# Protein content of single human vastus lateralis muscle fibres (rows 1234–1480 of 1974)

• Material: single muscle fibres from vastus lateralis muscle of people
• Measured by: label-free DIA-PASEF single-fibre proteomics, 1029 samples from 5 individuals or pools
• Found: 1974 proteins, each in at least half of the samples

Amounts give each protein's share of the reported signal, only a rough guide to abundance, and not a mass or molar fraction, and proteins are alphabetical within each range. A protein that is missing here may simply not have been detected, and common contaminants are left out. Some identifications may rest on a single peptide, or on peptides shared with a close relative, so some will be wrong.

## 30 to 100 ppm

| Gene | Name |
| --- | --- |
| A1BG | Alpha-1B-glycoprotein |
| AASDHPPT | L-aminoadipate-semialdehyde dehydrogenase-phosphopantetheinyl transferase |
| ABHD10 | Palmitoyl-protein thioesterase ABHD10, mitochondrial |
| ABHD11 | sn-1-specific diacylglycerol lipase ABHD11 |
| ABLIM2 | Actin-binding LIM protein 2 |
| ACAA1 | 3-ketoacyl-CoA thiolase, peroxisomal |
| ACACB | Acetyl-CoA carboxylase 2 |
| ACSF2 | Medium-chain acyl-CoA ligase ACSF2, mitochondrial |
| ACSL3 | Fatty acid CoA ligase Acsl3 |
| ACSS1 | Acetyl-coenzyme A synthetase 2-like, mitochondrial |
| ACTC1 | Actin, alpha cardiac muscle 1 |
| ACTN4 | Alpha-actinin-4 |
| AGO2 | Protein argonaute-2 |
| AGPAT3 | 1-acyl-sn-glycerol-3-phosphate acyltransferase gamma |
| ALAD | Delta-aminolevulinic acid dehydratase |
| ANK1 | Ankyrin-1 |
| ANK3 | Ankyrin-3 |
| AP2B1 | AP-2 complex subunit beta |
| ASAH1 | Acid ceramidase |
| ATP1A1 | Sodium/potassium-transporting ATPase subunit alpha-1 |
| ATP6V1A | V-type proton ATPase catalytic subunit A |
| ATP6V1B2 | V-type proton ATPase subunit B, brain isoform |
| ATP6V1E1 | V-type proton ATPase subunit E 1 |
| AUH | Methylglutaconyl-CoA hydratase, mitochondrial |
| BAX | Apoptosis regulator BAX |
| BCKDK | Branched-chain alpha-ketoacid dehydrogenase kinase |
| BPGM | Bisphosphoglycerate mutase |
| BTF3 | Transcription factor BTF3 |
| CA4 | Carbonic anhydrase 4 |
| CAND1 | Cullin-associated NEDD8-dissociated protein 1 |
| CAP1 | Adenylyl cyclase-associated protein 1 |
| CARNS1 | Carnosine synthase 1 |
| CAST | Calpastatin |
| CCBL1 |  |
| CCDC58 |  |
| CDC37 | Hsp90 co-chaperone Cdc37 |
| CES2 | Cocaine esterase |
| CFB | Complement factor B |
| CHCHD10 | Coiled-coil-helix-coiled-coil-helix domain-containing protein 10, mitochondrial |
| CLIC5 | Chloride intracellular channel protein 5 |
| COA3 | Cytochrome c oxidase assembly factor 3 homolog, mitochondrial |
| COA6 | Cytochrome c oxidase assembly factor 6 homolog |
| COBL | Protein cordon-bleu |
| COL5A3 | Collagen alpha-3(V) chain |
| CP | Ceruloplasmin |
| CPNE1 | Copine-1 |
| CPNE3 | Copine-3 |
| CSDE1 | Cold shock domain-containing protein E1 |
| CUL2 | Cullin-2 |
| DAD1 | Dolichyl-diphosphooligosaccharide--protein glycosyltransferase subunit DAD1 |
| DAK |  |
| DARS2 | Aspartate--tRNA ligase, mitochondrial |
| DCAF6 | DDB1- and CUL4-associated factor 6 |
| DDX6 | Probable ATP-dependent RNA helicase DDX6 |
| DHX9 | ATP-dependent RNA helicase A |
| DYNC1I2 | Cytoplasmic dynein 1 intermediate chain 2 |
| DYNLRB1 | Dynein light chain roadblock-type 1 |
| EHBP1L1 | EH domain-binding protein 1-like protein 1 |
| EIF2B3 | Translation initiation factor eIF2B subunit gamma |
| EIF2S1 | Eukaryotic translation initiation factor 2 subunit 1 |
| EIF2S2 | Eukaryotic translation initiation factor 2 subunit 2 |
| EIF3D | Eukaryotic translation initiation factor 3 subunit D |
| EIF3E | Eukaryotic translation initiation factor 3 subunit E |
| EIF3I | Eukaryotic translation initiation factor 3 subunit I |
| EIF3L | Eukaryotic translation initiation factor 3 subunit L |
| EIF4A1 | Eukaryotic initiation factor 4A-I |
| EIF4G2 | Eukaryotic translation initiation factor 4 gamma 2 |
| EIF4G3 | Eukaryotic translation initiation factor 4 gamma 3 |
| EML1 | Echinoderm microtubule-associated protein-like 1 |
| ENOPH1 | Enolase-phosphatase E1 |
| FAM120A | Constitutive coactivator of PPAR-gamma-like protein 1 |
| FARSA | Phenylalanine--tRNA ligase alpha subunit |
| FLOT2 | Flotillin-2 |
| FN1 | Fibronectin |
| FNTA | Protein farnesyltransferase/geranylgeranyltransferase type-1 subunit alpha |
| FSD2 | Fibronectin type III and SPRY domain-containing protein 2 |
| FXN | Frataxin, mitochondrial |
| GART | Trifunctional purine biosynthetic protein adenosine-3 |
| GC | Vitamin D-binding protein |
| GLRX5 | Glutaredoxin-related protein 5, mitochondrial |
| GNG12 | Guanine nucleotide-binding protein G(I)/G(S)/G(O) subunit gamma-12 |
| GNPDA1 | Glucosamine-6-phosphate deaminase 1 |
| GORASP2 | Golgi reassembly-stacking protein 2 |
| GPS1 | COP9 signalosome complex subunit 1 |
| GSPT2 | Eukaryotic peptide chain release factor GTP-binding subunit ERF3B |
| GSTZ1 | Maleylacetoacetate isomerase |
| H6PD | GDH/6PGL endoplasmic bifunctional protein |
| HDDC2 | 5'-deoxynucleotidase HDDC2 |
| HECTD1 | E3 ubiquitin-protein ligase HECTD1 |
| IAH1 | Isoamyl acetate-hydrolyzing esterase 1 homolog |
| IBA57 | Iron-sulfur cluster assembly factor IBA57, mitochondrial |
| IGHG4 | Immunoglobulin heavy constant gamma 4 |
| IQGAP1 | Ras GTPase-activating-like protein IQGAP1 |
| ISCA2 | Iron-sulfur cluster assembly 2 homolog, mitochondrial |
| ISOC1 | Isochorismatase domain-containing protein 1 |
| ITGA7 | Integrin alpha-7 |
| IVD | Isovaleryl-CoA dehydrogenase, mitochondrial |
| KCTD12 | BTB/POZ domain-containing protein KCTD12 |
| KLC1 | Kinesin light chain 1 |
| KLHL31 | Kelch-like protein 31 |
| KPNA1 | Importin subunit alpha-5 |
| LAMTOR5 | Ragulator complex protein LAMTOR5 |
| LARS |  |
| LCMT1 | Leucine carboxyl methyltransferase 1 |
| LGALS3 | Galectin-3 |
| LIMCH1 | LIM and calponin homology domains-containing protein 1 |
| LIMS1 | LIM and senescent cell antigen-like-containing domain protein 1 |
| LMAN1 | Protein ERGIC-53 |
| LMOD2 | Leiomodin-2 |
| LRRC14B | Leucine-rich repeat-containing protein 14B |
| LRRC2 | Leucine-rich repeat-containing protein 2 |
| MAPK12 | Mitogen-activated protein kinase 12 |
| MAT2A | S-adenosylmethionine synthase isoform type-2 |
| MCCC1 | Methylcrotonoyl-CoA carboxylase subunit alpha, mitochondrial |
| MEMO1 | Protein MEMO1 |
| MGLL | Monoglyceride lipase |
| MLEC | Malectin |
| MPC2 | Mitochondrial pyruvate carrier 2 |
| MPDU1 | Mannose-P-dolichol utilization defect 1 protein |
| MPST | 3-mercaptopyruvate sulfurtransferase |
| MRPL4 | Large ribosomal subunit protein uL4m |
| MRPL46 | Large ribosomal subunit protein mL46 |
| MRPS31 | Small ribosomal subunit protein mS31 |
| MRPS9 | Small ribosomal subunit protein uS9m |
| MSI2 | RNA-binding protein Musashi homolog 2 |
| MT-ATP6 | ATP synthase F(0) complex subunit a |
| MT-ND5 | NADH-ubiquinone oxidoreductase chain 5 |
| MTPN | Myotrophin |
| MYO1C | Unconventional myosin-Ic |
| NAPG | Gamma-soluble NSF attachment protein |
| NBAS | NBAS subunit of NRZ tethering complex |
| NDUFAF2 | NADH dehydrogenase [ubiquinone] 1 alpha subcomplex assembly factor 2 |
| NEK7 | Serine/threonine-protein kinase Nek7 |
| NGLY1 | Peptide-N(4)-(N-acetyl-beta-glucosaminyl)asparagine amidase |
| NHLRC2 | NHL repeat-containing protein 2 |
| NLN | Neurolysin, mitochondrial |
| NOS1 | Nitric oxide synthase 1 |
| NPEPL1 | Probable aminopeptidase NPEPL1 |
| NPLOC4 | Nuclear protein localization protein 4 homolog |
| NTPCR | Cancer-related nucleoside-triphosphatase |
| NUDT19 | Acyl-coenzyme A diphosphatase NUDT19 |
| NXN | Nucleoredoxin |
| OGN | Mimecan |
| OPLAH | 5-oxoprolinase |
| PA2G4 | Proliferation-associated protein 2G4 |
| PAICS | Bifunctional phosphoribosylaminoimidazole carboxylase/phosphoribosylaminoimidazole succinocarboxamide synthetase |
| PARP1 | Poly [ADP-ribose] polymerase 1 |
| PBDC1 | Protein PBDC1 |
| PCYT2 | Ethanolamine-phosphate cytidylyltransferase |
| PDP1 | [Pyruvate dehydrogenase [acetyl-transferring]]-phosphatase 1, mitochondrial |
| PDPR | Pyruvate dehydrogenase phosphatase regulatory subunit, mitochondrial |
| PFDN2 | Prefoldin subunit 2 |
| PFDN5 | Prefoldin subunit 5 |
| PGM3 | Phosphoacetylglucosamine mutase |
| PIN4 | Peptidyl-prolyl cis-trans isomerase NIMA-interacting 4 |
| PLGRKT | Plasminogen receptor (KT) |
| PPA2 | Inorganic pyrophosphatase 2, mitochondrial |
| PPP1R12B | Protein phosphatase 1 regulatory subunit 12B |
| PPP1R2 | Protein phosphatase inhibitor 2 |
| PPP1R27 | Protein phosphatase 1 regulatory subunit 27 |
| PPP2R5A | Serine/threonine-protein phosphatase 2A 56 kDa regulatory subunit alpha isoform |
| PPP2R5D | Serine/threonine-protein phosphatase 2A 56 kDa regulatory subunit delta isoform |
| PRKG1 | cGMP-dependent protein kinase 1 |
| PROSC |  |
| PRPSAP2 | Phosphoribosyl pyrophosphate synthase-associated protein 2 |
| PSMB7 | Proteasome subunit beta type-7 |
| PSMD5 | 26S proteasome non-ATPase regulatory subunit 5 |
| PTCD3 | Small ribosomal subunit protein mS39 |
| PTGES3 | Prostaglandin E synthase 3 |
| QIL1 |  |
| RAB2A | Ras-related protein Rab-2A |
| RBM19 | Probable RNA-binding protein 19 |
| RBMX | RNA-binding motif protein, X chromosome |
| RDH14 | Retinol dehydrogenase 14 |
| ROCK1 | Rho-associated protein kinase 1 |
| RPL21 | Large ribosomal subunit protein eL21 |
| RPL29 | Large ribosomal subunit protein eL29 |
| RPL3L | Ribosomal protein uL3-like |
| RPN2 | Dolichyl-diphosphooligosaccharide--protein glycosyltransferase subunit 2 |
| RPS15 | Small ribosomal subunit protein uS19 |
| RTCA | RNA 3'-terminal phosphate cyclase |
| RTN4IP1 | NAD(P)H oxidoreductase RTN4IP1, mitochondrial |
| RUVBL1 | RuvB-like 1 |
| S100A10 | Protein S100-A10 |
| S100A16 | Protein S100-A16 |
| S100A4 | Protein S100-A4 |
| SARNP | SAP domain-containing ribonucleoprotein |
| SCFD1 | Sec1 family domain-containing protein 1 |
| SCRN3 | Secernin-3 |
| SDPR |  |
| SEC31A | Protein transport protein Sec31A |
| Sep-07 |  |
| SERBP1 | SERPINE1 mRNA-binding protein 1 |
| SFPQ | Splicing factor, proline- and glutamine-rich |
| SH3GLB1 | Endophilin-B1 |
| SHMT1 | Serine hydroxymethyltransferase, cytosolic |
| SLC35E2B | Solute carrier family 35 member E2B |
| SND1 | Staphylococcal nuclease domain-containing protein 1 |
| SNRPD3 | Small nuclear ribonucleoprotein Sm D3 |
| SNTB1 | Beta-1-syntrophin |
| SPPL2A | Signal peptide peptidase-like 2A |
| SPTBN1 | Spectrin beta chain, non-erythrocytic 1 |
| SRSF7 | Serine/arginine-rich splicing factor 7 |
| SSPN | Sarcospan |
| SSR1 | Translocon-associated protein subunit alpha |
| STAT5B | Signal transducer and activator of transcription 5B |
| STRAP | Serine-threonine kinase receptor-associated protein |
| STT3B | Dolichyl-diphosphooligosaccharide--protein glycosyltransferase subunit STT3B |
| SUB1 | Activated RNA polymerase II transcriptional coactivator p15 |
| SUN1 | SUN domain-containing protein 1 |
| SUPV3L1 | ATP-dependent RNA helicase SUPV3L1, mitochondrial |
| SURF1 | Surfeit locus protein 1 |
| TAGLN | Transgelin |
| TAGLN2 | Transgelin-2 |
| TCEB1 |  |
| TGM2 | Protein-glutamine gamma-glutamyltransferase 2 |
| TIPRL | TIP41-like protein |
| TLN2 | Talin-2 |
| TMEM14C | Transmembrane protein 14C |
| TMLHE | Trimethyllysine dioxygenase, mitochondrial |
| TMX2 | Thioredoxin-related transmembrane protein 2 |
| TMX3 | Protein disulfide-isomerase TMX3 |
| TOM1L2 | TOM1-like protein 2 |
| TOMM70A |  |
| TRIM54 | Tripartite motif-containing protein 54 |
| TROVE2 |  |
| TRPT1 | tRNA 2'-phosphotransferase 1 |
| TSN | Translin |
| TXNDC12 | Thioredoxin domain-containing protein 12 |
| UBAP2L | Ubiquitin-associated protein 2-like |
| UBE2B | Ubiquitin-conjugating enzyme E2 B |
| UBE2I | SUMO-conjugating enzyme UBC9 |
| UBE2O | (E3-independent) E2 ubiquitin-conjugating enzyme |
| UBQLN1 | Ubiquilin-1 |
| UGGT1 | UDP-glucose:glycoprotein glucosyltransferase 1 |
| USP24 | Ubiquitin carboxyl-terminal hydrolase 24 |
| USP47 | Ubiquitin carboxyl-terminal hydrolase 47 |
| USP9X | Ubiquitin carboxyl-terminal hydrolase 9X |
| VPS25 | Vacuolar protein-sorting-associated protein 25 |
| VPS26A | Vacuolar protein sorting-associated protein 26A |
| VPS4A | Vacuolar protein sorting-associated protein 4A |
| VWF | von Willebrand factor |
| XPNPEP1 | Xaa-Pro aminopeptidase 1 |
| XRCC5 | X-ray repair cross-complementing protein 5 |
| YARS |  |
| YWHAQ | 14-3-3 protein theta |

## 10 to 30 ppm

| Gene | Protein name |
| --- | --- |
| PERM1 | PGC-1 and ERR-induced regulator in muscle protein 1 |